# Pkp3 – Plakophilin-3 in Mus musculus [Q9QY23]

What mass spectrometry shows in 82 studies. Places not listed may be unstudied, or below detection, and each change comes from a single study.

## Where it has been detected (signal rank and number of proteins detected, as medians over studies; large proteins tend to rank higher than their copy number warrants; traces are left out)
- paw skin — #330 of 6900 (2 studies, 300 to 350)
- cortical thymic epithelial cells — #470 of 2900 (1 study)
- ileum — #680 of 6100 (1 study)
- skin — #460 of 2600 (4 studies, 180 to 1100)
- colon epithelium (Mus musculus with Citrobacter rodentium) — #720 of 6300 (1 study)
- forepaw — #540 of 3500 (1 study)
- back skin — #570 of 3600 (1 study)
- distal colon — #800 of 6000 (1 study)
- cornea (Mus musculus with Homo sapiens) — #300 of 830 (1 study)
- proximal colon — #860 of 5900 (1 study)
- tear fluid — #420 of 1300 (2 studies, 230 to 610)
- saliva — #610 of 2700 (1 study)
- small intestine epithelium — #810 of 4200 (2 studies, 220 to 1400)
- cornea — #390 of 1000 (2 studies, 300 to 490)
- jejunum — #1100 of 6700 (2 studies, 67 to 2100)
- colon (Mus musculus with Citrobacter rodentium) — #960 of 4700 (1 study)
- colon epithelial cells — #1100 of 4700 (5 studies, 650 to 1600)
- intestinal epithelial cells — #1400 of 7300 (1 study)
- LM3 cells — #1300 of 5800 (1 study)
- cecal submucosal edema — #800 of 2100 (1 study)
- intestinal crypts — #1100 of 3800 (2 studies, 560 to 1700)
- gastric epithelial cells — #1300 of 4400 (1 study)
- mammary tumor cells — #1000 of 2700 (1 study)
- intestinal organoids — #1400 of 4600 (3 studies, 1100 to 1800)
- submandibular gland — #1400 of 3900 (1 study)
- stomach — #2100 of 7700 (3 studies, 2100 to 2700)
- sublingual gland — #1600 of 3900 (1 study)
- small intestine — #2000 of 6000 (2 studies)
- intestine — #2300 of 7600 (3 studies, 1100 to 2300)
- RAW264.7 cells (Mus musculus with Streptococcus suis) — #1500 of 2800 (1 study)
- cecum — #2000 of 4200 (1 study)
- colon — #2500 of 6100 (6 studies, 1100 to 3900)
- large intestine — #2800 of 7300 (1 study)
- glomerulus — #2200 of 4300 (2 studies, 1700 to 2600)
- kidney medullary cells — #2200 of 4200 (1 study)
- small cell lung cancer cells — #2700 of 5700 (1 study)
- kidney tubules — #2700 of 5600 (1 study)
- blood basophils — #2300 of 3700 (1 study)
- thymus — #3400 of 7900 (2 studies, 3200 to 3600)
- Paneth cells — #2800 of 4600 (1 study)
- pancreatic cancer organoids — #3000 of 5100 (1 study)
- Paneth cells (Mus musculus with Salmonella enterica) — #2900 of 4600 (1 study)
- pancreatic islets — #3700 of 7200 (4 studies, 3300 to 5700)
- pancreas — #3800 of 7400 (2 studies, 3800 to 3900)
- cerebellum — #3800 of 6700 (2 studies, 3600 to 4000)
- mIMCD3 cells — #3600 of 5500 (1 study)
- lung — #4400 of 7400 (6 studies, 3500 to 6000)
- kidney — #4900 of 7900 (5 studies, 4500 to 5500)
- hippocampus — #4700 of 7300 (1 study)
- hippocampal neurons — #4900 of 8000 (1 study)
- brain — #7400 of 11000 (1 study)

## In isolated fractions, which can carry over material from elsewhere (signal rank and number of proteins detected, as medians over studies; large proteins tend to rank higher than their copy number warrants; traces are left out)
- TKE2 cells, extracellular vesicles — #250 of 1200 (1 study)
- intestinal organoids, mitochondria — #700 of 2700 (1 study)

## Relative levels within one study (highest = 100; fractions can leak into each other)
- kidney 100, liver 31, brain 31
- stomach 100, small intestine 98, large intestine 70, kidney 37, down to lung 29
- paw skin 100
- fractions of 4T1 cells: small extracellular vesicles 100, blebbisomes 37, large extracellular vesicles 25, motile vesicles 17, down to 2800 g pellet 14

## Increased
- germ-free vs conventional microbiota, in cecum of adult female C57BL/6J mice: 2.5x (n=7)
- DSS colitis day 80 vs healthy, in decellularized extracellular matrix of colon from mice: 4.9x (n=5)
- cerulein-induced acute pancreatitis vs sham, in pancreas of mice: 1.6x (n=6)

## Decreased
- 4 weeks vs 1 week of age, in brain of C57BL/6J mice: 6.3x (n=9)
- CYLD-deficient vs wild-type, day 4 of reprogramming, in mouse embryonic fibroblasts and early iPSC colonies during reprogramming with Yamanaka factors: quantified only in WT day 4 (n=3)
- corneal abrasion (18 h) vs basal, in Pax6+/+ mice, in tears of adult female mice: 1.8x (n=5)

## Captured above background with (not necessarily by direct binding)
- LysoTag lysosome IP vs mock IP, VPS35 D620N, in anti-HA pull-downs from immortalized mouse embryonic fibroblasts: quantified only in D620N lysosome IP (n=6)
- cilia-targeted BioID2 vs BioID2 alone, both wild type, in streptavidin pull-downs from biotin-labelled mouse IMCD3 cells: 2.7x (n=6, technical repeats)
- BIN1 isoform 1-TurboID vs cytosolic TurboID proximity labeling, in streptavidin pull-downs of TurboID-biotinylated proteins from mouse N2a neuroblastoma cells stably expressing TurboID, labelled with 50 µM biotin for 30 min: 3.6x (n=3)

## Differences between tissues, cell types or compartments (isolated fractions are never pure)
- MoVes vs small EVs, in extracellular vesicles from mouse 4T1 breast cancer cells: 5.2x lower (n=3)
- MoVes vs large EVs, in extracellular vesicles from mouse 4T1 breast cancer cells: 1.6x lower (n=3)
- villi vs crypts, both pair-fed, in Mus musculus: 1.7x higher (n=7)
- kidney vs brain, in Mus musculus: 3.2x higher (n=2)
- kidney vs liver, ZT10, in Mus musculus nuclear extract: quantified only in Kidney ZT10 (n=3)
- lung vs liver, ZT10, in Mus musculus nuclear extract: quantified only in Lung ZT10 (n=3)
- epithelial cell-enriched fraction vs whole jejunum tissue, in Mus musculus: 2.2x lower (n=9)